parC – DNA topoisomerase 4 subunit A, Bordetella pertussis [Q7VYP5]

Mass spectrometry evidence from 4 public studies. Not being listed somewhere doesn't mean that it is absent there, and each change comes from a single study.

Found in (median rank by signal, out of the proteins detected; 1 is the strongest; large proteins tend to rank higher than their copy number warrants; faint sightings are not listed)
cultured cells [no. 660 of 1500 (3 studies, 300 to 870)]

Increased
Bordetella pertussis Tohama I cultured in Steiner-Scholte medium; hfq deletion vs wild type, both in iron-depleted medium: 3.7x (n=4)
Bordetella pertussis Tohama I cultured in Steiner-Scholte medium; iron-depleted vs iron-replete medium, wild type: 1.6x (n=4)
Bordetella pertussis Tohama I cultured in Steiner-Scholte medium; iron-depleted vs iron-replete medium, hfq mutant: 6.3x (n=4)

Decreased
Bordetella pertussis Tohama I bacterial cells grown in Stainer-Scholte medium; JN1 rplN 5'-UTR mutant vs wild type: 2.1x (n=3)